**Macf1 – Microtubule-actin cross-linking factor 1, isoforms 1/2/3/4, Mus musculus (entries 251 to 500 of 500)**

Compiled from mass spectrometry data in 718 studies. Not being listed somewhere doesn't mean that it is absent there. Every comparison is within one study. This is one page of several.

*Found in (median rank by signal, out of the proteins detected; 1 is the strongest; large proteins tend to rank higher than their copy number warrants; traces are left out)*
kidney medullary cells	rank 1900 of 4200 (1 study)
kidney cortex	rank 1200 of 1800 (1 study)
reticulocytes	rank 1500 of 2500 (1 study)
cecal submucosal edema	rank 1300 of 2100 (1 study)
small intestine	rank 2300 of 6000 (2 studies, 1500 to 3100)
colon	rank 2000 of 4400 (8 studies, middle half 1600 to 2100)
back skin dermis	rank 1300 of 1900 (1 study)
4-cell embryo	rank 1800 of 3600 (2 studies, 1400 to 2200)
motor cortex	rank 1400 of 2100 (1 study)
Hoxb8-derived neutrophils	rank 1900 of 3900 (1 study)
mammary xenograft tumor (Homo sapiens with Mus musculus)	rank 2700 of 8100 (1 study)
right ventricle	rank 2200 of 4900 (3 studies, 1300 to 3100)
bone marrow pro/pre-B cells	rank 2000 of 4200 (1 study)
2-cell embryo	rank 1500 of 2200 (1 study)
MEF cells	rank 2200 of 5100 (1 study)
splenic red pulp macrophages	rank 2500 of 6400 (1 study)
Neuro-2a cells	rank 2700 of 7200 (2 studies, 1500 to 3900)
back skin	rank 1900 of 3600 (1 study)
subcutaneous white adipose tissue	rank 2700 of 7100 (2 studies, 2000 to 3300)
soleus muscle	rank 2300 of 4900 (4 studies, 770 to 3200)
alveolar macrophages	rank 2100 of 4000 (1 study)
reprogrammed hepatocytes	rank 2100 of 3800 (1 study)
mIMCD-3 cells	rank 2400 of 5100 (2 studies, 1800 to 3100)
preCFU-E bone marrow progenitors	rank 2300 of 4400 (1 study)
cecum	rank 2300 of 4200 (1 study)
forepaw	rank 2100 of 3500 (1 study)
intestinal epithelial cells	rank 3000 of 7300 (1 study)
pre-B cells	rank 2000 of 3100 (1 study)
muscle-tendon junction	rank 2100 of 3400 (1 study)
marginal zone B cells	rank 2500 of 4900 (1 study)
splenic marginal zone B cells	rank 2500 of 4900 (1 study)
forebrain excitatory neurons	rank 2500 of 4700 (1 study)
primary hepatocytes	rank 2600 of 4900 (2 studies, 2400 to 2800)
small intestine epithelium	rank 2600 of 4900 (1 study)
left atrium	rank 2800 of 5300 (2 studies, 2400 to 3200)
GT1-7 cells	rank 2300 of 3700 (1 study)
hippocampal graft (Homo sapiens with Mus musculus)	rank 3400 of 7600 (1 study)
Paneth cells	rank 2600 of 4600 (1 study)
AML12 cells	rank 2900 of 5600 (2 studies, 2200 to 3600)
right atrium	rank 2900 of 5500 (2 studies, 2400 to 3400)
Paneth cells (Mus musculus with Salmonella enterica)	rank 2700 of 4600 (1 study)
quadriceps muscle	rank 2700 of 4700 (2 studies, 2100 to 3300)
retinal progenitor cells	rank 2900 of 4700 (1 study)
Pfa1 cells	rank 2700 of 4100 (1 study)
intestinal organoids	rank 3000 of 4600 (1 study)
hematopoietic progenitor cells	rank 3800 of 6600 (1 study)
pancreatic cancer cells	rank 4000 of 7100 (1 study)

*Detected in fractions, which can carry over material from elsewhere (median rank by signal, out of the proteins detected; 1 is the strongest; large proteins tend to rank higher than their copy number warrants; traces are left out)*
primary myoblasts, cytoplasm	rank 19 of 3800 (1 study)
brain, membranes	rank 42 of 3900 (3 studies, 23 to 790)
epiblast stem cells, chromatin	rank 68 of 4000 (1 study)
spinal cord, insoluble fraction	rank 76 of 3800 (1 study)
brain, synaptoneurosomes	rank 84 of 4300 (1 study)
RAW264.7 cells, phagosomes	rank 73 of 2800 (1 study)
brain, synaptic vesicles	rank 96 of 3100 (1 study)
cerebral cortex, synaptoneurosomes	rank 150 of 5500 (2 studies, 17 to 290)
cerebral cortex, synaptic membranes	rank 73 of 1100 (1 study)
hippocampus, FACS-sorted mossy fiber synaptosomes	rank 110 of 2400 (1 study)
MH-S cells, extracellular vesicles	rank 150 of 4300 (1 study)
hippocampus, autophagic vesicles	rank 120 of 1800 (1 study)
heart, membranes	rank 220 of 4900 (1 study)
dermal microvascular endothelial cells, extracellular vesicles	rank 180 of 3300 (1 study)
astrocytes, culture medium	rank 180 of 3400 (1 study)
pancreas, soluble fraction	rank 210 of 4000 (1 study)
lung, soluble fraction	rank 150 of 1900 (1 study)
C2C12 myotubes, culture medium	rank 120 of 1200 (1 study)
early differentiated embryonic stem cells, chromatin	rank 250 of 4200 (1 study)
lung, insoluble fraction	rank 180 of 2000 (1 study)
embryonic stem cells, nuclear extract	rank 260 of 3200 (2 studies, 230 to 300)
mast cell intracellular traps, secretome	rank 98 of 440 (1 study)
heart left ventricle, soluble fraction	rank 300 of 3800 (1 study)
embryonic stem cells, nucleus	rank 340 of 4200 (3 studies, 150 to 1900)
striatum, synaptic membranes	rank 300 of 3000 (1 study)
stem cells, chromatin	rank 380 of 4600 (1 study)
brain, synaptosomes	rank 240 of 1800 (1 study)
J774 macrophages, light membranes	rank 320 of 3100 (1 study)
cerebellum, synaptic membranes	rank 320 of 3000 (1 study)
hippocampus, synaptic membranes	rank 320 of 2900 (1 study)
cortical cultures, culture medium (Mus musculus with Human alphaherpesvirus 1)	rank 300 of 2600 (1 study)
cortical cultures, culture medium	rank 310 of 2500 (1 study)
bone marrow-derived macrophages, phagosomes	rank 290 of 2100 (1 study)
retina, membranes	rank 430 of 4200 (1 study)
embryonic stem cells, cytosol	rank 400 of 3300 (1 study)
cerebral cortex, synaptic fraction	rank 290 of 1700 (1 study)
retina outer nuclear layer, outer nuclear layer	rank 410 of 3200 (1 study)
prefrontal cortex, synaptic membranes	rank 400 of 3100 (1 study)
embryonic fibroblasts, chromatin gradient fraction 4	rank 320 of 1900 (1 study)
brain, RNA-bound proteins (XRNAX)	rank 200 of 670 (1 study)
lung, extracellular vesicles	rank 420 of 2600 (1 study)
brown adipose tissue, mitochondria	rank 550 of 4300 (1 study)
lung, nuclear extract	rank 760 of 7400 (1 study)
synaptosomes	rank 510 of 3000 (1 study)
embryonic stem cells, mitotic chromosomes	rank 540 of 3100 (1 study)
heart, decellularized extracellular matrix	rank 520 of 2600 (1 study)
cerebral cortex, synaptosomes	rank 820 of 6400 (2 studies, 71 to 1600)
bone marrow, cytoplasm	rank 950 of 8000 (1 study)
brain, mitochondria	rank 630 of 3100 (1 study)
bone marrow, membranes	rank 1100 of 8500 (1 study)
liver, post-nuclear supernatant	rank 720 of 3800 (1 study)
pluripotent stem cells, chromatin	rank 880 of 5600 (1 study)
striatum synaptosomes, synaptosomes	rank 600 of 2500 (1 study)
liver, pericentric heterochromatin	rank 550 of 2100 (1 study)
SCLC cells, extracellular vesicles	rank 590 of 2300 (1 study)
small intestinal epithelial cells, membranes	rank 980 of 6400 (1 study)
cortical neurons, membranes	rank 560 of 1900 (1 study)
hepatic stellate cells, membranes	rank 840 of 3900 (1 study)
hippocampus, synaptosomes	rank 960 of 5000 (3 studies, 66 to 1700)
C2C12 cells, cytoplasm	rank 1200 of 6900 (1 study)
small intestinal epithelial cells, cytosol	rank 990 of 4900 (1 study)
embryonic fibroblasts, membranes	rank 860 of 3700 (1 study)
C2C12 cells, nucleus	rank 1200 of 5800 (1 study)
E0771 LM2 cells, plasma membrane	rank 930 of 3300 (1 study)
frontal cortex, synaptosomes	rank 880 of 3000 (1 study)
inferior colliculus, synaptosome-enriched P2 fraction	rank 1200 of 4700 (1 study)
liver, cytoplasm	rank 1400 of 6600 (1 study)
embryonic stem cells, chromatin	rank 1100 of 4200 (3 studies, 670 to 2100)
gonadal white adipocytes, culture medium	rank 1500 of 6900 (1 study)
striatum, synaptosomes	rank 1900 of 7800 (1 study)
hippocampus, cytosol	rank 2000 of 7800 (1 study)
kidney, nuclear extract	rank 2100 of 7200 (1 study)
cerebral cortex, cytosol	rank 2300 of 8200 (1 study)

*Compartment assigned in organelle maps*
actin-binding proteins	cortical neurons, primary neurons

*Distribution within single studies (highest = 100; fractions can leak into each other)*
podocytes 100, glomerular endothelial cells 96, mesangial cells 37
brain 100, kidney 58, liver 50
blastocyst 100, morula 61, 8-cell embryo 53, MII oocytes 47, down to 4-cell embryo 39
cultured microglia 100, microglia 82, BV-2 cells 47
brain 100, kidney 58, liver 55
lung 100, brain 54, spleen 33, stomach 32, down to heart 15
dorsal spinal cord 100, paw skin 90, dorsal root ganglion 57, sciatic nerve 27
fractions of 4T1 cells: large extracellular vesicles 100, blebbisomes 91, 2800 g pellet 84, motile vesicles 49, down to small extracellular vesicles 47

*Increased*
blastocysts from C57BL/6J female x PWK/PhJ male mice, cultured in vitro from 8-cell embryos vs full-grown oocytes of C57BL/6J female mice; blastocyst vs full-grown oocyte: 1.9× (n=2)
cytoplasmic fraction of bone marrow cells from INR leukemic mice co-cultured with bone marrow endothelial cells; Compound 27 Elovl1 inhibitor (5 days) vs vehicle: 1.6× (n=3)
flow-sorted bone marrow neutrophils of adult mice; Candida albicans infection (5 days) vs PBS injection: 1.6× (n=3)
sorted CD45-intermediate B220-intermediate IgM-negative pro- and pre-B cell precursors from bone marrow of mice; leukemia with heterozygous mutant IL7R vs control pro/pre-B cells: 2.5× (n=3)
EpCAM+ colonic epithelial cells sorted from distal colon of C57BL/6 mice; wild-type C. rodentium-attached cells (6 dpi) vs uninfected: 2× (n=3)
EpCAM+ colonic epithelial cells sorted from distal colon of C57BL/6 mice; CRM12 C. rodentium-attached cells (6 dpi) vs uninfected: 1.9× (n=3)
EpCAM+ colonic epithelial cells sorted from distal colon of C57BL/6 mice; C. rodentium-attached vs non-attached cells, wild-type infection at 6 dpi: 1.6× (n=3)
EpCAM+ colonic epithelial cells sorted from distal colon of C57BL/6 mice; C. rodentium-attached vs non-attached cells, CRM12 infection at 6 dpi: 1.5× (n=3)
mouse embryonic fibroblasts and early iPSC colonies during reprogramming with Yamanaka factors; day 3 vs day 0 of reprogramming, wild-type: 2× (n=3)
mouse E14Tg2a embryonic stem cells; PD0325901 only (CHIR99021 withdrawn) for 3 days vs 2iL: 1.5× (n=3)
epididymal visceral white adipose tissue of mice; 8 weeks high-fat diet vs 8 weeks regular chow: 3.8× (n=5)
epididymal visceral white adipose tissue of mice; 4 weeks high-fat diet then 4 weeks chow vs 8 weeks regular chow: 2.6× (n=5)
gastrocnemius muscle of adult male mice; COX10 knockout vs wild type: quantified only in COX10 knockout (n=3)
medium conditioned for 24 h by gonadal white adipose tissue adipocytes from high-fat-diet-fed mice; medium from Atg7 knockout adipocytes vs medium from wild type adipocytes, both on high-fat diet: 1.6× (n=4)
ultrapure mitochondria isolated from hearts of 17-week-old mice; Ssbp1 knockout vs control: 1.7× (n=5)
inguinal white adipose tissue of adult male C57BL/6J mice; high-fat diet-induced obesity vs chow-fed control: 1.5× (n=5)
kidney of adult mice; unilateral ureteral obstruction vs sham operation: 3.6× (n=5)
liver of C57BL/6N-background mice; Apc/Smad4 intestinal cancer cachexia vs wild-type littermates, males: 1.3× (n=2)
neocortex lysate of CD-1 mice; E15.5 vs E14: 1.6× (n=3)
oocytes isolated from mouse ovaries; postnatal day 5 vs day 2: 1.6× (n=6)
primary hepatocytes isolated from liver of adult male C57BL/6NTac mice and 2D-cultured vs liver of adult male C57BL/6NTac mice; 24 h 2D culture of primary hepatocytes vs whole liver: 2.2× (n=8)
primary myoblasts isolated from mouse gastrocnemius muscle and expanded in culture; ERK inhibitor (24 h) vs DMSO: 3.8× (n=3)
sorted male germ cells from mouse testis; zygotene vs leptotene spermatocytes: 3.3× (n=3)
visceral white adipose tissue of adult male C57BL/6 mice; high-fat diet vs control diet: 1.7× (n=6)

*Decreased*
primary B cells from mouse lymph nodes, activated in culture; LPS + IL-4 stimulation vs naive: 2.2× (n=3)
C2C12 mouse myoblast cells; Zbed6 knockout vs wild type: 1.5×
C2C12 mouse myotubes; sorafenib vs DMSO: 2.1× (n=3)
mouse embryonic fibroblasts and early iPSC colonies during reprogramming with Yamanaka factors; CYLD-deficient vs wild-type, day 4 of reprogramming: 1.9× (n=3)
mouse embryonic stem cell-derived gastruloids; 48 h vs 0 h: 1.5× (n=3)
mouse embryonic stem cell-derived gastruloids; 72 h vs 0 h: 1.9× (n=3)
mouse embryonic stem cell-derived gastruloids; 96 h vs 0 h: 1.9× (n=3)
mouse embryonic stem cell-derived gastruloids; 120 h vs 0 h: 1.8× (n=3)
mini-gut organoids grown from mouse Lgr5+ intestinal stem cells in Matrigel; differentiated enterocyte-like state (Wnt inhibition with IWP-2) vs crypt-like state (Wnt stimulation with CHIR99021): 1.5× (n=3)
mini-gut organoids grown in Matrigel from mouse Lgr5+ intestinal stem cells; differentiated (Wnt inhibition, IWP-2) vs crypt-like (Wnt stimulation, CHIR99021): 1.5× (n=3)
mouse mammary tumour cells with a conditional p38a (Mapk14) allele, SILAC-labelled cultures; p38a deletion (4-hydroxytamoxifen) vs ethanol vehicle: 1.8× (n=7)
mouse NIH-3T3 fibroblasts; valinomycin vs vehicle: quantified only in DMSO control (n=3)
oocytes isolated from mouse ovaries; postnatal day 15 vs day 10: 1.8× (n=6)
phagosomes isolated from RAW264.7 mouse macrophages; IFN-γ activation vs resting: 1.6× (n=3)

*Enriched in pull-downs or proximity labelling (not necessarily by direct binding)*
streptavidin pull-downs of biotinylated proteins from isolated cortical blood vessels of adult mice with astrocyte-specific AAV expression; astrocyte TurboID endfoot pull-down vs tdTomato control pull-down, both PBS-injected: quantified only in TurboID PBS (n=3)
co-immunoprecipitates from cultured mouse hippocampal neurons (DIV 20); alpha-adducin pull-down vs control IgG: quantified only in adducin bait (n=2)
anti-FLAG pull-downs from mouse embryonic fibroblasts; HDAC1-FLAG pull-down vs control pull-down: 2× (n=4)
phagosome lumen proximity-labeling pull-downs from immortalized mouse bone marrow-derived macrophages; HRP-coated E. coli phagosome labeling vs unlabeled E. coli control: 2.6× (n=3)
streptavidin pull-downs of biotinylated proteins from mouse im-PSC-C2 pancreatic fibroblasts; BirA*-ponsin proximity labelling vs BirA* alone: 2.4× (n=3)
streptavidin pull-downs of biotinylated proteins from mouse im-PSC-C2 pancreatic fibroblasts; BirA*-p130Cas proximity labelling vs BirA* alone: 2.8× (n=3)

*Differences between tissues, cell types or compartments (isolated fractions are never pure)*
extracellular vesicles from mouse 4T1 breast cancer cells; MoVes vs large EVs: 2.4× lower (n=3)
Mus musculus; brain capillary fraction vs whole brain lysate: 1.9× lower (n=4)
Mus musculus; dorsal spinal cord vs dorsal root ganglia: 1.8× higher (n=6)
FACS-sorted cells from mouse embryonic stem cell-derived gastruloids; BFP-positive vs reporter-negative cells: 1.7× higher (n=3)
FACS-sorted cells from mouse embryonic stem cell-derived gastruloids; RFP-positive vs reporter-negative cells: 1.7× lower (n=3)
Mus musculus; kidney vs brain: 1.7× lower (n=2)
Mus musculus; liver vs brain: 2× lower (n=2)
Mus musculus; liver vs brain: 1.9× lower (n=2)
Mus musculus membranes; lung vs liver: 4.6× higher (n=3)
Mus musculus nuclear extract; lung vs liver, ZT7: 4.2× higher (n=3)
Mus musculus nuclear extract; lung vs liver, ZT10: 7.4× higher (n=3)
Mus musculus; mesangial cells vs endothelial cells: 2.5× lower (n=5)
Mus musculus; pDC vs cDC1: 2.8× higher (n=4)
Mus musculus; preCFU-E vs preMegE, both wild type: 1.6× lower (n=3)
Mus musculus; outer nuclear layer vs photoreceptor segments, in control mice: 4.5× higher (n=6)
Mus musculus T-cell blasts; TIS vs parental cell lysate: 2.3× lower (n=3)
Mus musculus T-cell blasts; exosomes vs parental cell lysate: 4.4× lower (n=3)
Mus musculus T-cell blasts; TIS vs parental cell lysate: 2.7× lower (n=3)
Mus musculus T-cell blasts; exosomes vs parental cell lysate: 3.9× lower (n=3)
soleus muscle of mice, dissected into parts; tendon vs central muscle: 2× higher (n=4)
Mus musculus; thymus vs spleen: 4.4× lower (n=3)

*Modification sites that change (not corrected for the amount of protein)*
S1367 phosphorylation (Q9QXZ0): mouse NMuMG mammary epithelial cells stably expressing the indicated construct; Fgfr2 lacking exon 18 overexpression vs GFP: 1.8× higher (n=4)
S1367 phosphorylation (Q9QXZ0): mouse NMuMG mammary epithelial cells stably expressing the indicated construct; Fgfr2 lacking exon 18 fused to Bicc1 vs full-length Fgfr2 fused to Bicc1: 1.7× higher (n=3)
S1376 phosphorylation (B1ARU4): 3T3-L1 adipocytes differentiated in culture from fibroblasts; insulin stimulation vs no insulin, both untreated: quantified only in control insulin (n=4)
S1495 phosphorylation (Q9QXZ0-4): hippocampus of 4-week-old mice; TrkC D240A;D242A knock-in vs wild type: 1.4× higher (n=4)
S171 phosphorylation (Q69ZZ9): ULK1/ULK2 double knockout mouse embryonic fibroblasts; HBSS starvation (1 h) vs fed DMEM, in ULK1-re-expressing cells: 2.4× higher (n=5)
S200 phosphorylation (Q69ZZ9): 3T3-L1 adipocytes differentiated in culture from fibroblasts; insulin stimulation vs no insulin, both untreated: 1.8× lower (n=4)
S200 phosphorylation (Q69ZZ9): mouse Ba/F3 pro-B cells expressing JAK2; JAK2 V617F vs wild-type JAK2, both untreated: quantified only in V617F untreated (n=4)
S200 phosphorylation (Q69ZZ9): ULK1/ULK2 double knockout mouse embryonic fibroblasts; human ULK1 re-expression vs vector control, both starved in HBSS: 3.6× higher (n=5)
S2077 phosphorylation (E9PVY8): mouse embryonic stem cells (E14TG2a) differentiated towards epiblast-like cells; 1 h of epiblast-like cell induction vs untreated: 3.5× higher (n=4)
S2077 phosphorylation (E9PVY8): mouse embryonic stem cells (E14TG2a) differentiated towards epiblast-like cells; 6 h of epiblast-like cell induction vs untreated: 5.2× higher (n=4)
S2077 phosphorylation (E9PVY8): mouse embryonic stem cells (E14TG2a) differentiated towards epiblast-like cells; 24 h of epiblast-like cell induction vs untreated: 7.9× higher (n=4)
S2081 phosphorylation (E9PVY8): mouse embryonic stem cells (E14TG2a) differentiated towards epiblast-like cells; 24 h of epiblast-like cell induction vs untreated: 4.1× higher (n=4)
S25+S28 phosphorylation (Q9QXZ0): cortex of 4-6 week-old mice; TrkC D240A;D242A knock-in vs wild type: 1.3× lower (n=4)
S280 phosphorylation (B1ARU4): quiescent primary lung fibroblasts from mice, grown to confluence in culture; 32 °C vs 37 °C, both in 350 mOsm/l medium: 1.6× lower (n=2)
S2823 phosphorylation (Q9QXZ0): muscle bundles of mice; compound 258 (2 h) vs vehicle (2 h): 3.2× higher (n=5)
S2823 phosphorylation (Q9QXZ0): muscle bundles of mice; compound 258 (30 min) vs vehicle (30 min): 2.9× higher (n=5)
S3082 phosphorylation (B1ARU4): 3T3-L1 adipocytes differentiated in culture from fibroblasts; insulin stimulation vs no insulin, both untreated: 2× higher (n=4)
S3082 phosphorylation (Q9QXZ0): mouse 3T3-L1 adipocytes differentiated in culture; dexamethasone vs untreated, both insulin-stimulated: 2.8× lower (n=4)
S3082 phosphorylation (Q9QXZ0): mouse 3T3-L1 adipocytes differentiated in culture; dexamethasone vs untreated, both unstimulated: 2.5× lower (n=4)
S3082 phosphorylation (Q9QXZ0): mouse Ba/F3 pro-B cells expressing JAK2; JAK2 V617F vs wild-type JAK2, both untreated: 1.7× higher (n=4)
S3082 phosphorylation (Q9QXZ0): mouse Ba/F3 pro-B cells expressing JAK2 V617F; MEK inhibitor vs DMSO: 1.5× lower (n=4)
S3082 phosphorylation (Q9QXZ0): mouse Ba/F3 pro-B cells expressing JAK2 V617F; Ybx1 shRNA knockdown vs non-targeting shRNA: 1.9× lower (n=4)
S3082 phosphorylation (Q9QXZ0): mouse Ba/F3 cells expressing FLT3-ITD with the insertion in the juxtamembrane domain; quizartinib (24 h) vs untreated: 2.2× lower (n=4)
S3082 phosphorylation (Q9QXZ0): mouse Ba/F3 cells expressing FLT3-ITD with the insertion in the tyrosine kinase domain; quizartinib (24 h) vs untreated: 2.7× lower (n=4)
S3082 phosphorylation (E9PVY8): mouse embryonic stem cells (E14TG2a) differentiated towards epiblast-like cells; 72 h of epiblast-like cell induction vs untreated: 5× lower (n=4)
S3082 and/or S3092 phosphorylation (B1ARU4): quiescent primary lung fibroblasts from mice, grown to confluence in culture; 450 mOsm/l medium vs 350 mOsm/l control, both at 37 °C: 1.4× higher (n=2)
S3085 phosphorylation (B1ARU4): 3T3-L1 adipocytes differentiated in culture from fibroblasts; BCNU and auranofin (2 h) vs untreated, both stimulated with insulin: 3× lower (n=4)
S3085 phosphorylation (B1ARU4): 3T3-L1 adipocytes differentiated in culture from fibroblasts; insulin stimulation vs no insulin, both untreated: 1.7× lower (n=4)
S3085 phosphorylation (Q9QXZ0): mouse 3T3-L1 adipocytes differentiated in culture; insulin (100 nM, 10 min) vs no insulin, in control cells: 2.1× lower (n=6)
S3085 phosphorylation (Q9QXZ0): mouse 3T3-L1 adipocytes differentiated in culture; insulin (100 nM, 10 min) vs no insulin, in dexamethasone-treated cells: 1.6× lower (n=4)
S3085 phosphorylation (Q9QXZ0): mouse 3T3-L1 adipocytes differentiated in culture; insulin (100 nM, 10 min) vs no insulin, in MPQ-treated cells: 2× lower (n=4)
S3085 phosphorylation (Q9QXZ0): mouse 3T3-L1 adipocytes differentiated in culture; chronic insulin vs untreated, both insulin-stimulated: 1.9× higher (n=4); this study has 3 more such comparisons
S3085 phosphorylation (Q9QXZ0): mouse Ba/F3 pro-B cells expressing JAK2 V617F; Ybx1 shRNA knockdown vs non-targeting shRNA: 1.8× lower (n=4)
S3085 phosphorylation (E9PVY8): mouse embryonic stem cells (E14TG2a) differentiated towards epiblast-like cells; 72 h of epiblast-like cell induction vs untreated: 5.7× lower (n=4)
S3889 phosphorylation (Q9QXZ0): mouse 3T3-L1 adipocytes differentiated in culture; dexamethasone vs untreated, both unstimulated: 1.6× lower (n=4)
S4458 phosphorylation (Q9QXZ0): mouse NMuMG mammary epithelial cells stably expressing the indicated construct; Fgfr2 lacking exon 18 overexpression vs GFP: 1.9× higher (n=4)
S4458 phosphorylation (Q9QXZ0): mouse NMuMG mammary epithelial cells stably expressing the indicated construct; Fgfr2 lacking exon 18 fused to Bicc1 vs full-length Fgfr2 fused to Bicc1: 1.8× higher (n=3)
S4477 phosphorylation (E9QA63): striatum of mice; low dose SKF vs vehicle: 8.9× higher (n=4)
S4481 phosphorylation (E9PVY8): hippocampus of adult male C57BL/6N mice; pilocarpine-induced status epilepticus vs mock treatment, both 24 h after, diazepam given to both: 1.4× lower (n=4)
S4483 phosphorylation (Q9QXZ0): mouse Ba/F3 pro-B cells expressing JAK2 V617F; Ybx1 shRNA knockdown vs non-targeting shRNA: 1.6× lower (n=4)
S4615 phosphorylation (Q9QXZ0): mouse 3T3-L1 adipocytes differentiated in culture; dexamethasone vs untreated, both unstimulated: 1.9× lower (n=4)
S5547 phosphorylation (Q9QXZ0): mouse mammary tumour cells with a conditional p38a (Mapk14) allele, SILAC-labelled cultures, phosphopeptide-enriched; p38a deletion (4-hydroxytamoxifen) vs ethanol vehicle: 2.5× higher (n=7)
S5551 phosphorylation (Q9QXZ0): mouse Ba/F3 pro-B cells expressing JAK2; JAK2 V617F vs wild-type JAK2, both untreated: 2.5× higher (n=4)
S5551 phosphorylation (Q9QXZ0): mouse mammary tumour cells with a conditional p38a (Mapk14) allele, SILAC-labelled cultures, phosphopeptide-enriched; p38a deletion (4-hydroxytamoxifen) vs ethanol vehicle: 2.3× higher (n=7)
S57 phosphorylation (Q9QXZ0): mouse 3T3-L1 adipocytes differentiated in culture; dexamethasone vs untreated, both insulin-stimulated: 2.2× lower (n=4)
S57 phosphorylation (Q9QXZ0): mouse 3T3-L1 adipocytes differentiated in culture; dexamethasone vs untreated, both unstimulated: 2.8× lower (n=4)
S57 phosphorylation (Q9QXZ0): mouse 3T3-L1 adipocytes differentiated in culture; TNF vs untreated, both unstimulated: 1.7× lower (n=4)
S6923 phosphorylation (Q9QXZ0): mouse NIH3T3 cell clones stably expressing human Erk1; BVD-523 vs no inhibitor, Erk1 R84S, day 3: 1.8× lower (n=3)
S6924 phosphorylation (E9PVY8): cultured hippocampal neurons from mouse embryos (DIV21); high KCl (56 mM, 5 min) vs low KCl (5.6 mM, 5 min): 1.5× higher (n=4)
S7255 phosphorylation (E9QA63): mouse embryonic stem cells grown in SILAC medium; etoposide (0.5 µM, 4 h) vs untreated: 7.1× lower (n=2)
S7277 phosphorylation (E9PVY8): cultured hippocampal neurons from mouse embryos (DIV21); high KCl (56 mM, 5 min) vs low KCl (5.6 mM, 5 min): 1.4× lower (n=4)
S7281 phosphorylation (E9PVY8): cultured hippocampal neurons from mouse embryos (DIV21); high KCl (56 mM, 5 min) vs low KCl (5.6 mM, 5 min): 1.3× lower (n=4)
S778 phosphorylation (Q69ZZ9): ULK1/ULK2 double knockout mouse embryonic fibroblasts; HBSS starvation (1 h) vs fed DMEM, in ULK1-re-expressing cells: 2.7× higher (n=5)
T6928 phosphorylation (Q9QXZ0): Erk1-knockout, Erk2-null mouse embryonic stem cells expressing analogue-sensitive Erk2 Q103A and inducible cRAF-ErT2; 4OHT induction of cRAF-ErT2 (2 h) vs non-induced, both with DMSO: 2.9× higher (n=3)
T7176 phosphorylation (E9QA63): mouse embryonic stem cells grown in SILAC medium; etoposide (0.5 µM, 4 h) vs untreated: 2.6× lower (n=2)